# Schizosaccharomyces pombe SPAC3C7.13c – Probable glucose-6-phosphate 1-dehydrogenase C7.13c [O14137]

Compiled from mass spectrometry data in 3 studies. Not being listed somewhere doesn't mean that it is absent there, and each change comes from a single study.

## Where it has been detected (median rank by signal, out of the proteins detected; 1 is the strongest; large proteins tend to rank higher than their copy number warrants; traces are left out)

  cultured cells	no. 2500 of 3600 (1 study)

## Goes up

  phosphate-free medium for 4 h vs before starvation, in Schizosaccharomyces pombe whole-cell lysates: 3×
  phosphate-free medium for 8 h vs before starvation, in Schizosaccharomyces pombe whole-cell lysates: 8.5×
  phosphate-free medium for 12 h vs before starvation, in Schizosaccharomyces pombe whole-cell lysates: 10×
  phosphate-free medium for 24 h vs before starvation, in Schizosaccharomyces pombe whole-cell lysates: 13×
  phosphate starvation for 12 h vs phosphate-replete medium, in culture medium of Schizosaccharomyces pombe cells grown in defined synthetic medium for 12 h: 3.7× (n=3)